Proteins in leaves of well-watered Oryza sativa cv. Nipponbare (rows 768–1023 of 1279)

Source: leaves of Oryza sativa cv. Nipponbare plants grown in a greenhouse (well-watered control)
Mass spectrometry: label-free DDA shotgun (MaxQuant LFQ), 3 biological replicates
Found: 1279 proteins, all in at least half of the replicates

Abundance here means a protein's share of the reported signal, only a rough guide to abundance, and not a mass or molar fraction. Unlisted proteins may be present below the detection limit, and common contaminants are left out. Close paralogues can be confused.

| Rank | Id | Accession | Description | Abundance (ppm) | Detected in |
| --- | --- | --- | --- | --- | --- |
| 768 | Os01g0633000 | Q8RVB1 | 50S ribosomal protein L31 | 71 | 3/3 |
| 769 | A0A0E0JZD2 | A0A0E0JZD2 | diaminopimelate decarboxylase | 71 | 3/3 |
| 770 | Os05g0456300 | B8AYU7 | Os05g0456300 protein | 70 | 2/3 |
| 771 | Os09g0258600 | Q6K1W6 | Os09g0258600 protein | 70 | 2/3 |
| 772 | NAP1;2 | Q53WK4 | Nucleosome assembly protein 1;2 | 70 | 2/3 |
| 773 | Os08g0338700 | Q6Z0G0 | GrpE protein homolog | 70 | 3/3 |
| 774 | I1PB66 | I1PB66 | Large ribosomal subunit protein uL15/eL18 domain-containing protein | 70 | 3/3 |
| 775 | A0A0E0LK29 | A0A0E0LK29 | Aquaporin | 69 | 3/3 |
| 776 | OsJ_07573 | B9F156 | Large ribosomal subunit protein eL14 domain-containing protein | 69 | 2/3 |
| 777 | Os01g0523401 | A0A0P0V3F2 | Os01g0523401 protein | 69 | 3/3 |
| 778 | Os07g0469100 | Q6ZL81 | Os07g0469100 protein | 69 | 3/3 |
| 779 | Os01g0500900 | Q943W5 | Tyrosine--tRNA ligase | 69 | 3/3 |
| 780 | Os04g0386600 | Q7XLP7 | OSJNBa0044M19.9 protein | 68 | 3/3 |
| 781 | eIF-5A | Q9ZSU2 | Eukaryotic translation initiation factor 5A | 68 | 3/3 |
| 782 | PFP-BETA | I1Q169 | Pyrophosphate--fructose 6-phosphate 1-phosphotransferase subunit beta | 68 | 3/3 |
| 783 | A0A0E0EP00 | A0A0E0EP00 | GST N-terminal domain-containing protein | 68 | 3/3 |
| 784 | SG12 | Q0DKF0 | Large ribosomal subunit protein uL16y | 68 | 2/3 |
| 785 | Os09g0509000 | Q0J0H6 | Os09g0509000 protein | 68 | 3/3 |
| 786 | SPS1 | Q0JGK4 | Probable sucrose-phosphate synthase 1 | 68 | 3/3 |
| 787 | I1NN75 | I1NN75 | Sucrose-phosphatase | 67 | 3/3 |
| 788 | OJ1754_E06.16 | Q84TA8 | Ethylene-responsive small GTP-binding protein | 67 | 3/3 |
| 789 | OsI_31526 | A2Z1P2 | aldehyde dehydrogenase (NAD(+)) | 67 | 3/3 |
| 790 | OsJ_36559 | B9GDU6 | Uncharacterized protein | 67 | 3/3 |
| 791 | NTF2 | Q9XJ54 | Nuclear transport factor 2 | 66 | 2/3 |
| 792 | I1NSP1 | I1NSP1 | TRASH domain-containing protein | 66 | 3/3 |
| 793 | Os01g0894700 | Q5JLV2 | Os01g0894700 protein | 66 | 3/3 |
| 794 | A0A0E0LSM4 | A0A0E0LSM4 | Ribosomal protein L30 ferredoxin-like fold domain-containing protein | 66 | 3/3 |
| 795 | OsJ_09000 | A3AD11 | Homoserine kinase | 66 | 3/3 |
| 796 | A0A0E0CJA7 | A0A0E0CJA7 | Tr-type G domain-containing protein | 65 | 3/3 |
| 797 | P0686E09.32-3 | Q5ZDI5 | PsbP C-terminal domain-containing protein | 65 | 3/3 |
| 798 | I1QQU0 | I1QQU0 | 3-dehydroquinate synthase, chloroplastic | 65 | 3/3 |
| 799 | OSJNBb0015I11.25 | Q7XCK0 | Glutathione S-transferase | 65 | 2/3 |
| 800 | GF14E | Q6EUP4 | 14-3-3-like protein GF14-E | 65 | 3/3 |
| 801 | Q5KQJ2 | Q5KQJ2 | Os05g0182100 protein | 65 | 3/3 |
| 802 | OSJNBa0042F15.5 | B9FNC7 | Lactoylglutathione lyase | 64 | 3/3 |
| 803 | OsJ_29351 | A3BYT1 | AB hydrolase-1 domain-containing protein | 64 | 3/3 |
| 804 | LOC_Os03g19890 | Q10MD5 | ETC complex I subunit conserved region family protein, expressed | 63 | 3/3 |
| 805 | Os07g0150200 | Q6ZLP8 | 40S ribosomal protein S12 | 63 | 3/3 |
| 806 | Os02g0520800 | Q6H4M9 | Cytochrome b-c1 complex subunit Rieske, mitochondrial | 63 | 3/3 |
| 807 | Os01g0742300 | Q8LQ70 | Os01g0742300 protein | 63 | 2/3 |
| 808 | I1P6R1 | I1P6R1 | Uncharacterized protein | 62 | 2/3 |
| 809 | OSJNBa0049B20.25 | Q9XHW8 | Os01g0249200 protein | 62 | 2/3 |
| 810 | DAPF | Q2QNF7 | Diaminopimelate epimerase, chloroplastic | 62 | 3/3 |
| 811 | OsJ_03840 | B9ETU6 | Uncharacterized protein | 62 | 3/3 |
| 812 | GATA | Q7X8Z8 | Glutamyl-tRNA(Gln) amidotransferase subunit A, chloroplastic/mitochondrial | 61 | 3/3 |
| 813 | Q7XPH4 | Q7XPH4 | OSJNBb0003B01.9 protein | 61 | 3/3 |
| 814 | AIP1/AIP2 | Q0JM17 | DEAD-box ATP-dependent RNA helicase 56 | 61 | 3/3 |
| 815 | Os07g0500300 | Q69RN2 | Chitinase III-like protein | 61 | 3/3 |
| 816 | Os01g0760600 | P37833 | Aspartate aminotransferase, cytoplasmic | 61 | 3/3 |
| 817 | OSJNBb0027B08.7 | Q850Z8 | Os03g0831500 protein | 61 | 3/3 |
| 818 | I1NSF2 | I1NSF2 | Peptidase C14 caspase domain-containing protein | 61 | 3/3 |
| 819 | A0A0D3FCT4 | A0A0D3FCT4 | Nascent polypeptide-associated complex subunit beta | 61 | 3/3 |
| 820 | CAD3 | Q337Y2 | Probable cinnamyl alcohol dehydrogenase 3 | 60 | 3/3 |
| 821 | Os01g0868900 | B8A6Y6 | Os01g0868900 protein | 60 | 3/3 |
| 822 | I1Q7V1 | I1Q7V1 | Peptidylprolyl isomerase | 60 | 3/3 |
| 823 | Q851E0 | Q851E0 | Expressed protein | 60 | 3/3 |
| 824 | LOC127754987 | I1R074 | Probable bifunctional methylthioribulose-1-phosphate dehydratase/enolase-phosphatase E1 | 60 | 3/3 |
| 825 | OsI_37912 | A2ZJB1 | Rubisco LSMT substrate-binding domain-containing protein | 60 | 3/3 |
| 826 | Q7XHZ2 | Q7XHZ2 | phosphoglucomutase (alpha-D-glucose-1,6-bisphosphate-dependent) | 60 | 3/3 |
| 827 | NMCP1A | Q0DY81 | Nuclear matrix constituent protein 1a | 60 | 2/3 |
| 828 | CEST | Q5VQK9 | Protein CHLOROPLAST ENHANCING STRESS TOLERANCE, chloroplastic | 60 | 3/3 |
| 829 | Os06 | Q5SMV5 | Carboxypeptidase | 59 | 3/3 |
| 830 | Os08g0434100 | Q9FEG7 | Ribonuclease | 59 | 2/3 |
| 831 | ISPE | Q8S2G0 | 4-diphosphocytidyl-2-C-methyl-D-erythritol kinase, chloroplastic | 59 | 2/3 |
| 832 | Q5W6H1 | Q5W6H1 | ERBB-3 BINDING PROTEIN 1 | 59 | 3/3 |
| 833 | g6pdh | Q8RY51 | Glucose-6-phosphate 1-dehydrogenase | 59 | 2/3 |
| 834 | LOC_Os03g13730 | Q10PB3 | Translocase of chloroplast | 58 | 3/3 |
| 835 | PIP1-1 | Q6EU94 | Aquaporin PIP1-1 | 58 | 3/3 |
| 836 | Os05g0349500 | I1PUN9 | Os05g0349500 protein | 58 | 3/3 |
| 837 | LOC_Os03g45720 | Q10FQ7 | Glyoxalase family protein, expressed | 57 | 3/3 |
| 838 | GRXC6 | P55142 | Glutaredoxin-C6 | 57 | 3/3 |
| 839 | OsI_03360 | B8A807 | threonine synthase | 57 | 3/3 |
| 840 | OsJ_24560 | B9FXM8 | TPM domain-containing protein | 57 | 3/3 |
| 841 | OLONGa0030M03.3 | A0A1V1H6G7 | Putative esterase | 57 | 3/3 |
| 842 | Os01g0143800 | Q9FU74 | Os01g0143800 protein | 57 | 3/3 |
| 843 | Os02g0220600 | Q9ZRI7 | Elongation factor 1-gamma 1 | 57 | 3/3 |
| 844 | OsI_07863 | A2X6M5 | Glycosyltransferase | 56 | 3/3 |
| 845 | OsI_25042 | A2YIJ5 | glucan endo-1,3-beta-D-glucosidase | 56 | 3/3 |
| 846 | Os05g0155601 | Q9SLX0 | Importin subunit alpha-1b | 56 | 3/3 |
| 847 | A0A0E0JH87 | A0A0E0JH87 | Peptidyl-prolyl cis-trans isomerase | 56 | 3/3 |
| 848 | A0A0D3GA44 | A0A0D3GA44 | Hyaluronan/mRNA-binding protein domain-containing protein | 56 | 3/3 |
| 849 | DCD1 | Q6ZHE5 | D-cysteine desulfhydrase 1, mitochondrial | 56 | 3/3 |
| 850 | rps11 | P0C462 | Small ribosomal subunit protein uS11c | 56 | 3/3 |
| 851 | Os05g0373700 | Q7XXR8 | Nascent polypeptide associated complex alpha chain | 56 | 3/3 |
| 852 | OsJ_14202 | Q7XVQ8 | OSJNBa0079M09.8 protein | 56 | 3/3 |
| 853 | RCS3 | Q9XEA8 | Cysteine synthase | 56 | 3/3 |
| 854 | OSJNBa0027J18.5 | Q6AVS5 | Expressed protein | 55 | 2/3 |
| 855 | OsJ_14493 | A3AT06 | 3-oxoacyl-[acyl-carrier-protein] reductase | 55 | 3/3 |
| 856 | OsI_18555 | B8AYE1 | Dihydrolipoyl dehydrogenase | 55 | 2/3 |
| 857 | Q6K7A3 | Q6K7A3 | Os02g0469600 protein | 55 | 2/3 |
| 858 | Os06g0598900 | Q0DB62 | Os06g0598900 protein | 55 | 3/3 |
| 859 | Os08g0139200 | Q6ZKI0 | NAD(P)H dehydrogenase (quinone) | 54 | 3/3 |
| 860 | Os09g0439500 | Q69P91 | Chlorophyll a-b binding protein, chloroplastic | 54 | 3/3 |
| 861 | A0A0E0IMQ4 | A0A0E0IMQ4 | Rhodanese domain-containing protein | 54 | 2/3 |
| 862 | TBP1 | P46465 | 26S proteasome regulatory subunit 6A homolog | 54 | 3/3 |
| 863 | APX6/APX5 | P0C0L1 | Probable L-ascorbate peroxidase 6, chloroplastic/mitochondrial | 54 | 3/3 |
| 864 | Os04g0467700 | Q01IS1 | Os04g0467700 protein | 54 | 3/3 |
| 865 | ALDH1a | Q9LRE9 | Cytosolic aldehyde dehydrogenase | 54 | 3/3 |
| 866 | MDAR5 | Q84PW3 | Monodehydroascorbate reductase 5, chlorplastic | 54 | 3/3 |
| 867 | Os02g0664000 | Q6ESJ0 | Glutathione peroxidase | 54 | 3/3 |
| 868 | VTE1 | Q6K7V6 | Probable tocopherol cyclase, chloroplastic | 54 | 3/3 |
| 869 | A0A0E0FAB0 | A0A0E0FAB0 | 3'(2'),5'-bisphosphate nucleotidase | 54 | 3/3 |
| 870 | P0482F12.6 | Q6Z2N3 | Lil3 protein | 54 | 2/3 |
| 871 | OsJ_02582 | A2ZVC0 | Uncharacterized protein | 54 | 3/3 |
| 872 | I1R8W6 | I1R8W6 | DM2 domain-containing protein | 53 | 3/3 |
| 873 | GDH1 | Q852M0 | Glutamate dehydrogenase 1, mitochondrial | 53 | 3/3 |
| 874 | OSJNBa0091P11.4 | Q8S7W8 | Os03g0170500 protein | 53 | 3/3 |
| 875 | Os03g0617900 | Q6AV34 | Probable N-acetyl-gamma-glutamyl-phosphate reductase, chloroplastic | 53 | 3/3 |
| 876 | I1QS25 | I1QS25 | Uncharacterized protein | 53 | 3/3 |
| 877 | OsJ_20118 | I1PZJ0 | DUF1995 domain-containing protein | 53 | 3/3 |
| 878 | Q7XIX1 | Q7XIX1 | Peroxidase | 52 | 3/3 |
| 879 | A0A0D3EYH6 | A0A0D3EYH6 | S-formylglutathione hydrolase | 52 | 3/3 |
| 880 | Os06g0498400 | B8B2U3 | Os06g0498400 protein | 52 | 3/3 |
| 881 | OsJ_35790 | B9GCP8 | cysteine desulfurase | 52 | 3/3 |
| 882 | A0A0E0K2Y7 | A0A0E0K2Y7 | STI1 domain-containing protein | 52 | 3/3 |
| 883 | RPS7 | Q8LJU5 | Small ribosomal subunit protein eS7 | 52 | 3/3 |
| 884 | PLDalpha1 | A0A345FZN5 | Phospholipase D alpha1 | 52 | 3/3 |
| 885 | P0492E07.128 | Q7XAL3 | Acetyltransferase component of pyruvate dehydrogenase complex | 52 | 3/3 |
| 886 | Os06g0332800 | Q69WH2 | Os06g0332800 protein | 52 | 3/3 |
| 887 | Q6H7I7 | Q6H7I7 | Carboxypeptidase | 52 | 2/3 |
| 888 | OsJ_36173 | A3CHK1 | J domain-containing protein | 52 | 3/3 |
| 889 | I1PD02 | I1PD02 | PDZ domain-containing protein | 51 | 3/3 |
| 890 | OsI_15903 | B8ATR3 | Uncharacterized protein | 51 | 3/3 |
| 891 | RPL3B | Q53JG0 | 60S ribosomal protein L3, putative, expressed | 51 | 2/3 |
| 892 | A2YYH2 | A2YYH2 | Polyadenylate-binding protein | 51 | 3/3 |
| 893 | LOC_Os10g43050 | Q7XBR2 | ATP-dependent Clp protease proteolytic subunit | 51 | 3/3 |
| 894 | SPP2 | Q6YXW6 | Sucrose-phosphatase 2 | 51 | 3/3 |
| 895 | I1QSZ9 | I1QSZ9 | Alanine--tRNA ligase | 50 | 3/3 |
| 896 | P0616D06.101 | Q8GSE9 | Os07g0613200 protein | 50 | 3/3 |
| 897 | Q6YUV4 | Q6YUV4 | Os02g0189000 protein | 50 | 3/3 |
| 898 | LOC_Os11g43600 | Q2R068 | Os11g0657100 protein | 50 | 3/3 |
| 899 | Os02g0130100 | Q6Z6Y1 | Os02g0130100 protein | 49 | 3/3 |
| 900 | OJ1191_A10.105 | Q84QW3 | Peptidylprolyl isomerase | 49 | 3/3 |
| 901 | LS | Q7XUK6 | 6,7-dimethyl-8-ribityllumazine synthase | 49 | 3/3 |
| 902 | OsI_36331 | A2ZEW5 | Rubredoxin-like domain-containing protein | 49 | 3/3 |
| 903 | I1Q0Y3 | I1Q0Y3 | Uncharacterized protein | 49 | 2/3 |
| 904 | RPS20 | P35686 | Small ribosomal subunit protein uS10 | 48 | 2/3 |
| 905 | Os02g0556800 | Q6ZI79 | Os02g0556800 protein | 48 | 3/3 |
| 906 | A0A0D3HF66 | A0A0D3HF66 | NADPH-protochlorophyllide oxidoreductase | 48 | 3/3 |
| 907 | YCHF1 | Q6Z1J6 | Obg-like ATPase 1 | 48 | 3/3 |
| 908 | P0039H02.102-1 | B8B7K3 | cDNA clone:001-026-G04, full insert sequence | 47 | 3/3 |
| 909 | B8BCK1 | B8BCK1 | cDNA clone:001-041-E06, full insert sequence | 47 | 3/3 |
| 910 | OsI_06526 | B8AEX3 | phosphoenolpyruvate carboxylase | 47 | 3/3 |
| 911 | I1P535 | I1P535 | Cytochrome b5 heme-binding domain-containing protein | 47 | 3/3 |
| 912 | NAD9 | Q35322 | NADH dehydrogenase [ubiquinone] iron-sulfur protein 3 | 47 | 3/3 |
| 913 | A0A0E0LHH7 | A0A0E0LHH7 | proline--tRNA ligase | 47 | 3/3 |
| 914 | LOC_Os10g41440 | Q7XC34 | KH domain-containing protein, putative, expressed | 47 | 3/3 |
| 915 | NIA1 | P16081 | Nitrate reductase [NADH] 1 | 47 | 3/3 |
| 916 | OsI_13605 | B8AK73 | Alpha-1,4 glucan phosphorylase | 46 | 3/3 |
| 917 | A0A0E0L6J3 | A0A0E0L6J3 | Myb-like domain-containing protein | 46 | 3/3 |
| 918 | OsI_25321 | B8B898 | Uncharacterized protein | 46 | 3/3 |
| 919 | Os04g0650000 | P25776 | Oryzain alpha chain | 46 | 3/3 |
| 920 | OsJ_26776 | B9G049 | Peptidyl-prolyl cis-trans isomerase | 46 | 3/3 |
| 921 | Q6EUF8 | Q6EUF8 | Citrate synthase | 46 | 3/3 |
| 922 | G8JBC3 | G8JBC3 | Peroxiredoxin | 46 | 3/3 |
| 923 | Os01g0312500 | B8A748 | Pectinesterase | 46 | 3/3 |
| 924 | LOC_Os03g03470 | Q8S5W3 | Expressed protein | 46 | 3/3 |
| 925 | LOC_Os12g07190 | Q2QX49 | CBS domain-containing protein, putative, expressed | 46 | 3/3 |
| 926 | OsI_05707 | I1NWW5 | DUF1995 domain-containing protein | 45 | 3/3 |
| 927 | LOC_Os03g18454 | Q10MT8 | Gamma interferon inducible lysosomal thiol reductase family protein, expressed | 45 | 3/3 |
| 928 | H2KWY2 | H2KWY2 | 3-hydroxyisobutyryl-CoA hydrolase | 45 | 3/3 |
| 929 | OsJ_21157 | B9FSZ9 | Selenoprotein O | 45 | 3/3 |
| 930 | LTD | A3BKF2 | Protein LHCP TRANSLOCATION DEFECT | 45 | 2/3 |
| 931 | Os03g0815200 | Q75HE6 | Probable methylenetetrahydrofolate reductase (NADH) | 44 | 3/3 |
| 932 | prx122 | Q6K4J4 | Peroxidase | 44 | 2/3 |
| 933 | Os08g0225000 | A0A0P0XD59 | Os08g0225000 protein | 44 | 3/3 |
| 934 | PMM | Q259G4 | Phosphomannomutase | 44 | 3/3 |
| 935 | OsI_05919 | B8AI54 | Translation factor GUF1 homolog, chloroplastic | 44 | 3/3 |
| 936 | Os05g0200100 | Q5TKD8 | Thioredoxin-like 2, chloroplastic | 44 | 3/3 |
| 937 | Os02g0325100 | Q6Z875 | Os02g0325100 protein | 44 | 3/3 |
| 938 | A0A0E0FBT4 | A0A0E0FBT4 | proline--tRNA ligase | 44 | 3/3 |
| 939 | LOC_Os12g37910 | Q2QNG2 | GDSL-like Lipase/Acylhydrolase family protein, expressed | 43 | 2/3 |
| 940 | CIN1 | Q0E0P0 | Beta-fructofuranosidase, insoluble isoenzyme 1 | 43 | 3/3 |
| 941 | rpl32 | P0C452 | Large ribosomal subunit protein bL32c | 43 | 3/3 |
| 942 | Os05g0163000 | A2Y0Q1 | Os05g0163000 protein | 43 | 3/3 |
| 943 | OSIGBa0102D10.5 | Q01IY8 | OSIGBa0102D10.5 protein | 43 | 3/3 |
| 944 | LOC_Os11g08300 | Q53NG8 | Aldehyde dehydrogenase | 43 | 3/3 |
| 945 | LOC_Os03g15920 | Q10NL5 | Expressed protein | 43 | 2/3 |
| 946 | Os01g0372700 | Q93WM3 | Os01g0372700 protein | 43 | 2/3 |
| 947 | LOC_Os03g28160 | Q10K23 | Jacalin-like lectin domain containing protein, expressed | 43 | 3/3 |
| 948 | OsI_23765 | B8B0E2 | Stromal processing peptidase, chloroplastic | 43 | 3/3 |
| 949 | Os07g0553700 | Q0D5K8 | Mitochondrial pyruvate carrier | 42 | 3/3 |
| 950 | OsJ_32524 | B9G741 | Haloacid dehalogenase-like hydrolase domain-containing protein Sgpp | 42 | 3/3 |
| 951 | OsI_21094 | B8AX87 | Translation initiation factor IF-2, chloroplastic | 42 | 2/3 |
| 952 | OsI_24019 | B8B117 | fructose-bisphosphatase | 42 | 3/3 |
| 953 | Os01g0712600 | B9EZ42 | Os01g0712600 protein | 42 | 3/3 |
| 954 | Os09g0402100 | Q69MW7 | DNA binding protein PF1 | 42 | 3/3 |
| 955 | A0A0E0KLU9 | A0A0E0KLU9 | RuBisCO large subunit-binding protein subunit alpha | 42 | 3/3 |
| 956 | OJ1174_H11.9 | Q6AVA4 | At4g15545-like C-terminal domain-containing protein | 42 | 3/3 |
| 957 | CGT | Q5VMI0 | UDP-glycosyltransferase CGT | 42 | 3/3 |
| 958 | OsJ_36349 | B9GDI1 | shikimate dehydrogenase (NADP(+)) | 41 | 2/3 |
| 959 | A0A0P0W2V6 | A0A0P0W2V6 | Os03g0729100 protein | 41 | 3/3 |
| 960 | OsJ_08701 | I1P540 | Translation initiation factor IF-3 | 41 | 3/3 |
| 961 | Q941V2 | Q941V2 | Os01g0830000 protein | 41 | 3/3 |
| 962 | Os01g0290000 | Q9LGZ3 | Os01g0290000 protein | 40 | 3/3 |
| 963 | ARP | T2C8V8 | Uncharacterized protein | 40 | 3/3 |
| 964 | OSJNBa0010D22.28 | Q6F2U7 | Inositol-1-monophosphatase | 40 | 3/3 |
| 965 | PAG1 | Q9LSU0 | Proteasome subunit alpha type-3 | 40 | 3/3 |
| 966 | B9FQ61 | B9FQ61 | H(+)-exporting diphosphatase | 40 | 2/3 |
| 967 | U2AF35B/U2AF35A | Q6AUG0 | Splicing factor U2af small subunit B | 39 | 3/3 |
| 968 | Os06g0562600 | Q5Z907 | Os06g0562600 protein | 39 | 2/3 |
| 969 | I1NVB5 | I1NVB5 | NAD(P)H dehydrogenase (quinone) | 39 | 2/3 |
| 970 | OsI_19813 | A2Y485 | Uncharacterized protein | 39 | 2/3 |
| 971 | I1PHK5 | I1PHK5 | Sigma 54 modulation/S30EA ribosomal protein C-terminal domain-containing protein | 39 | 3/3 |
| 972 | Os04g0444600 | Q7X5X9 | OSJNBa0027P08.4 protein | 39 | 3/3 |
| 973 | A0A0E0JRZ9 | A0A0E0JRZ9 | phosphoribosylformylglycinamidine synthase | 39 | 2/3 |
| 974 | OSJNBb0017I01.8 | Q7XKE6 | OSJNBb0017I01.8 protein | 39 | 3/3 |
| 975 | CARA | Q6YV23 | Carbamoyl phosphate synthase small chain, chloroplastic | 39 | 3/3 |
| 976 | Os04g0683700 | Q7XPV4 | OSJNBa0088H09.2 protein | 38 | 3/3 |
| 977 | I1R167 | I1R167 | Sec-independent protein translocase protein TATB, chloroplastic | 38 | 3/3 |
| 978 | OsJ_24645 | B9FXS4 | Prokaryotic-type class I peptide chain release factors domain-containing protein | 38 | 3/3 |
| 979 | Q6ERL4 | Q6ERL4 | cysteine desulfurase | 38 | 3/3 |
| 980 | PAF1 | P52428 | Proteasome subunit alpha type-1 | 38 | 3/3 |
| 981 | Os05g0566500 | Q688X1 | Eukaryotic translation initiation factor 3 subunit D | 38 | 3/3 |
| 982 | MSBP1 | Q9FVZ7 | Membrane steroid-binding protein 1 | 37 | 3/3 |
| 983 | OsJ_06127 | A3A568 | Clu domain-containing protein | 37 | 3/3 |
| 984 | Os02g0508000 | Q6K2G7 | Os02g0508000 protein | 37 | 3/3 |
| 985 | Os01g0283100 | Q5N7E8 | Os01g0283100 protein | 37 | 2/3 |
| 986 | I1P7V0 | I1P7V0 | RCK N-terminal domain-containing protein | 37 | 3/3 |
| 987 | A0A0E0JJQ1 | A0A0E0JJQ1 | NAD-dependent epimerase/dehydratase domain-containing protein | 37 | 3/3 |
| 988 | Os01g0665400 | B8A769 | Ribokinase | 37 | 2/3 |
| 989 | Os02g0764500 | Q6Z7Q1 | Chlorophyll a-b binding protein, chloroplastic | 37 | 3/3 |
| 990 | Os02g0117600 | B9F239 | Peptidylprolyl isomerase | 37 | 3/3 |
| 991 | Os04g0499300 | Q84PB3 | Eukaryotic translation initiation factor isoform 4G-1 | 37 | 3/3 |
| 992 | OsI_20058 | B8AYI6 | Uncharacterized protein | 37 | 2/3 |
| 993 | prx16 | Q9AS12 | Peroxidase | 37 | 2/3 |
| 994 | Os02g0600100 | Q6K5H9 | 26S proteasome regulatory subunit RPN7 | 37 | 3/3 |
| 995 | PIP1-3 | Q9SXF8 | Aquaporin PIP 1-3 | 37 | 2/3 |
| 996 | Os03g0134300 | Q10S55 | ATP phosphoribosyltransferase, chloroplastic | 36 | 3/3 |
| 997 | A0A0E0KQV2 | A0A0E0KQV2 | L-ascorbate peroxidase | 36 | 2/3 |
| 998 | OSIGBa0076I14.3 | Q01L89 | OSIGBa0076I14.3 protein | 36 | 3/3 |
| 999 | OsRPN12 | Q8W423 | 26S proteasome regulatory particle non-ATPase subunit12 | 36 | 3/3 |
| 1000 | LOC_Os03g17010 | Q10N89 | RNA and export factor-binding protein, putative, expressed | 36 | 3/3 |
| 1001 | Os06g0118700 | Q5VPR6 | Os06g0118700 protein | 36 | 3/3 |
| 1002 | Os05g0549100 | I1PXN2 | Os05g0549100 protein | 36 | 3/3 |
| 1003 | OSIGBa0132E09-OSIGBa0108L24.4 | Q01HZ5 | OSIGBa0132E09-OSIGBa0108L24.4 protein | 36 | 3/3 |
| 1004 | MDAR2 | Q8S3R2 | Monodehydroascorbate reductase 2, peroxisomal | 36 | 3/3 |
| 1005 | P0505A04.10-1 | Q67VM2 | tryptophan synthase | 36 | 2/3 |
| 1006 | Os04g0601400 | Q7X806 | OSJNBa0041A02.4 protein | 35 | 3/3 |
| 1007 | Q5ZBN0 | Q5ZBN0 | Os01g0607900 protein | 35 | 3/3 |
| 1008 | SWEET1A | Q8RZQ8 | Bidirectional sugar transporter SWEET1a | 35 | 3/3 |
| 1009 | LOC_Os03g01750 | Q10SX9 | Dual specificity protein phosphatase 4 | 35 | 2/3 |
| 1010 | ASR5 | Q53JF7 | Abscisic stress-ripening protein 5 | 35 | 2/3 |
| 1011 | P0784G04.3 | Q5JJM6 | Os01g0367100 protein | 35 | 3/3 |
| 1012 | Os01g0138900 | A2WKG1 | Dipeptide epimerase | 35 | 3/3 |
| 1013 | I1NZG6 | I1NZG6 | Uncharacterized protein | 35 | 3/3 |
| 1014 | Os07g0626800 | Q8LI32 | Os07g0626800 protein | 35 | 3/3 |
| 1015 | HDH | Q5NAY4 | Histidinol dehydrogenase, chloroplastic | 34 | 3/3 |
| 1016 | I1Q485 | I1Q485 | D-3-phosphoglycerate dehydrogenase | 34 | 3/3 |
| 1017 | OsI_28223 | B8BBZ9 | MGS-like domain-containing protein | 34 | 3/3 |
| 1018 | Os09g0467200 | Q93WY5 | glutathione transferase | 34 | 2/3 |
| 1019 | Os01g0912700 | Q5N7X2 | Os01g0912700 protein | 34 | 2/3 |
| 1020 | A2WSL1 | A2WSL1 | RRM domain-containing protein | 34 | 3/3 |
| 1021 | petA | P0C388 | Cytochrome f | 34 | 3/3 |
| 1022 | LOC_Os12g40560 | B7EC76 | FLK, putative, expressed | 34 | 2/3 |
| 1023 | Os02g0788400 | I1P505 | Eukaryotic translation initiation factor 3 subunit G | 34 | 2/3 |